alr1 (Alanine racemase 1), Bacillus subtilis

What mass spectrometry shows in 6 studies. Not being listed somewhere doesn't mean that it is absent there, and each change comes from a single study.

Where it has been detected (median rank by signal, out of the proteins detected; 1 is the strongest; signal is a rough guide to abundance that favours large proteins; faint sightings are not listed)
• pellicle biofilm | no. 840 of 2500 (1 study)
• cultured cells | no. 810 of 1700 (5 studies, 520 to 1000)

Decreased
• Bacillus subtilis cultures grown in LB medium at 37 °C; 60 min at 54 °C vs before heat shock, wild type: 1.9× (n=3)
• Bacillus subtilis 168 cells grown in LB; transition phase vs late exponential phase, ymcA deletion: 1.6× (n=4)
• pellicle biofilm of Bacillus subtilis NCIB 3610; 32 h vs 8 h of biofilm growth: 1.5× (n=3)